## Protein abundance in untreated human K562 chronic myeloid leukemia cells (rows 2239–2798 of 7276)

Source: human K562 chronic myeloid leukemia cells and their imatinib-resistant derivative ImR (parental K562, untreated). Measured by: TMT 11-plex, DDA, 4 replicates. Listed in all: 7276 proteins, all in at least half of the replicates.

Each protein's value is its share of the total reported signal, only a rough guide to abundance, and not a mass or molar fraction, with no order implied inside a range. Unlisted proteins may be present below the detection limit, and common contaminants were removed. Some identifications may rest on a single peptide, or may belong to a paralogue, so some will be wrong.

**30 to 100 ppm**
• A1BG
• AAGAB
• AARSD1
• AASDHPPT
• ABCB1
• ABCB7
• ABCB8
• ABI1
• ACAD10
• ACOT9
• ACOX1
• ACSL1
• ACYP1
• ADPRS
• AFG2A
• AFG2B
• AFM
• AGFG1
• AGPAT5
• AIMP2
• AK6
• AKAP1
• AKT1
• ALDH2
• ALDH6A1
• AMMECR1
• ANAPC1
• ANKRD28
• ANKRD35
• ANKS1A
• ANLN
• ANXA4
• AP2A2
• APMAP
• APOBEC3B
• ARAF
• ARFGAP3
• ARFIP1
• ARHGAP1
• ARHGAP17
• ARHGAP18
• ARHGAP4
• ARHGAP5
• ARL6IP4
• ARL6IP5
• ARMC8
• ARPC3
• ARPC4
• ASMTL
• ATG4B
• ATP5F1E
• ATP5MF
• ATP5PB
• ATXN10
• BAG3
• BCL2L1
• BCL2L13
• BLM
• BRD8
• BST2
• BTAF1
• BUB1B
• C1orf167
• C6orf47
• CALB1
• CAPN7
• CASP6
• CBR1
• CBX1
• CCDC124
• CCNB1
• CCNK
• CCNT1
• CD46
• CD81
• CDC123
• CDC34
• CDK2
• CDKAL1
• CDYL
• CENPB
• CENPC
• CEP43
• CHAF1B
• CIZ1
• CKMT1A
• CKS1B
• CLCC1
• CMIP
• CNPY3
• COASY
• COG7
• COL18A1
• COPZ1
• CORO7
• COX5A
• COX5B
• CPSF4
• CRAT
• CRK
• CRYZL1
• CSNK2A2
• CSTF3
• CTBP1
• CTCF
• CTR9
• CTSL
• CUL2
• CUL4A
• CWC27
• CYB5R4
• DAD1
• DAP3
• DBT
• DCAF13
• DCTN5
• DDI2
• DDX10
• DDX20
• DDX41
• DDX55
• DENND4C
• DFFA
• DGCR8
• DHPS
• DHRS11
• DHRS2
• DIDO1
• DNAJC3
• DNTTIP2
• DOCK11
• DPH5
• DPP9
• DR1
• DRG2
• ECHDC1
• EED
• EFHD2
• EIF1B
• EIF2B5
• EIF3M
• EIF4E2
• EMC7
• EML3
• EML4
• ENDOD1
• EPN1
• EPPK1
• ERCC3
• ERH
• ERLIN1
• ERP29
• EXOC3
• EXOC4
• EXOC8
• EXOSC6
• EXOSC9
• FAM120A
• FAM133B
• FAM50A
• FAM98B
• FBXO30
• FBXW9
• FDX1
• FECH
• FKBP2
• FMNL1
• FNBP4
• FOXK1
• FOXK2
• FOXRED1
• FTH1
• FUCA1
• GABPA
• GALK2
• GALNT7
• GCLM
• GET4
• GLB1
• GLMN
• GNAI2
• GNAS
• GNB1L
• GNL3L
• GOLIM4
• GOPC
• GPKOW
• GSTK1
• GTF2E1
• GTF2F1
• GTF3C5
• GTPBP1
• GYG1
• GYS1
• H2AX
• HECTD3
• HERC2
• HIBCH
• HMGN3
• HMGN5
• HPCAL1
• HPF1
• HPGD
• HS2ST1
• HSD17B12
• HSPBP1
• IFI35
• IGLL5
• IMPDH1
• INPPL1
• INSIG1
• INTS1
• IQSEC2
• IRF2BP2
• IRF3
• ISCU
• ISOC1
• IWS1
• JAGN1
• JUP
• KCMF1
• KIF13B
• KIF23
• KIF4A
• KIF5A
• KLC4
• KMT5A
• KNL1
• KNTC1
• KYNU
• LACTB2
• LARP4B
• LARP7
• LEMD3
• LETMD1
• LGALS8
• LIMA1
• LLPH
• LMTK2
• LNPEP
• LPCAT2
• LRPAP1
• LRRC8A
• LRRFIP1
• LUC7L
• LUZP1
• MACC1
• MAEA
• MAGEA9
• MAGT1
• MAK16
• MAN2B1
• MAP1S
• MAP4K4
• MAP7D1
• MAPKAPK2
• MARK2
• MARK3
• MAVS
• MBD3
• MCM3AP
• MCMBP
• ME2
• METAP1
• MFGE8
• MFN2
• MIA2
• MIA3
• MICALL2
• MKLN1
• MME
• MMTAG2
• MON2
• MPG
• MPRIP
• MPST
• MRPL37
• MRPL39
• MRPL45
• MRPS11
• MRPS2
• MRPS27
• MSH3
• MT-ATP6
• MTHFD1L
• MTOR
• MTPAP
• MVD
• MYADM
• MYO18A
• NAA25
• NAA50
• NAB2
• NADK2
• NCAPD3
• NCAPG2
• NCBP2
• NDRG3
• NDUFA10
• NDUFA11
• NDUFA9
• NDUFAB1
• NDUFB5
• NECTIN2
• NELFCD
• NEMF
• NEPRO
• NES
• NF1
• NFATC3
• NGDN
• NIPSNAP3A
• NIT1
• NLN
• NOP16
• NOP53
• NQO2
• NSUN5
• NT5C
• NUDCD2
• NUDT21
• NUP35
• NUTF2
• ODR4
• OGFR
• OPLAH
• OSBPL2
• OSTF1
• PAFAH1B2
• PAK4
• PARG
• PC
• PCLAF
• PCYOX1
• PCYT1A
• PDCL3
• PDE12
• PEAK1
• PEPD
• PFDN2
• PFKFB4
• PFKM
• PGPEP1
• PHAX
• PHF21A
• PHIP
• PHPT1
• PI4KA
• PIGS
• PIGT
• PIK3R2
• PIK3R4
• PIN1
• PIP4K2C
• PIPSL
• PITPNA
• PKMYT1
• PLAA
• PLCB3
• PLCL1
• PMM2
• POLA2
• POLE3
• POLR1F
• POLR3A
• POLR3E
• POLRMT
• POM121C
• PPOX
• PPP1R10
• PPP1R7
• PPP2CB
• PPP4C
• PPP4R1
• PPP4R3A
• PPP6R1
• PPT2
• PRAME
• PRC1
• PREB
• PRMT9
• PRPF38A
• PSMB2
• PSMD12
• PSMD8
• PSME3
• PSME4
• PTPA
• PTPN2
• PTPN23
• RAB13
• RAB3GAP1
• RAB4A
• RABGAP1L
• RAC2
• RAD18
• RAF1
• RAP1A
• RBBP5
• RBBP6
• RBBP7
• RBM22
• RBM26
• RBM6
• RCN2
• RCOR1
• RDH10
• REEP5
• REPIN1
• REPS1
• RER1
• REXO2
• REXO4
• RINT1
• RIOX2
• RIPK1
• RMDN3
• RMND1
• RNASEH2B
• RNF40
• RPAP1
• RPIA
• RPL36
• RPP30
• RPS6KA1
• RREB1
• RSRC2
• S100A11
• SCAF1
• SCAF11
• SCAF8
• SCARB1
• SCARB2
• SCD
• SEL1L
• SELENOF
• SEMA4B
• SEPTIN6
• SETX
• SKIC8
• SLBP
• SLC25A22
• SLC25A25
• SLC4A1AP
• SLC7A5
• SLMAP
• SMAP1
• SMAP2
• SMARCD2
• SMC6
• SMG8
• SMN1
• SNAP23
• SNRPE
• SNRPF
• SPAG5
• SPATS2L
• SPCS1
• SPCS3
• SQLE
• SQSTM1
• SREK1
• SSX1
• SSX2IP
• STAT5B
• STOML2
• STX4
• STXBP5
• SUCLG2
• SUGP2
• SUN2
• SYAP1
• SYNE1
• TAOK1
• TARS2
• TBCC
• TCAF1
• TEX10
• TFCP2
• THADA
• THBS1
• THG1L
• THNSL1
• TIMM17B
• TIMM21
• TIMM23
• TIMMDC1
• TK1
• TKFC
• TMED5
• TMED7
• TMEM165
• TMEM259
• TMEM30A
• TMEM41A
• TMEM70
• TMEM97
• TMT1A
• TNPO2
• TOMM20
• TOR1AIP2
• TOX4
• TPM3
• TRAF2
• TRAPPC8
• TRIM33
• TRMT5
• TRRAP
• TSNAX
• TSPO
• TSSC4
• TST
• TTN
• TUT4
• TXLNG
• TXNDC12
• TXNIP
• UBAP2
• UBE2G2
• UBE2N
• UBE2Q1
• UBE4B
• UBR7
• UCHL3
• UGDH
• UNC45A
• URB2
• USP16
• USP3
• USP34
• USP8
• VPS13C
• VPS16
• VPS18
• VPS41
• WAPL
• WASHC2A
• WDFY1
• WDR24
• WDR33
• WDR44
• WDR6
• WIZ
• WNK1
• WRN
• WRNIP1
• XAB2
• XPC
• XPR1
• XRCC1
• XRN1
• ZC3H4
• ZCCHC8
• ZMYM3
• ZMYM4
• ZNF24
• ZNF277
• ZNF507
• ZNF629
• ZW10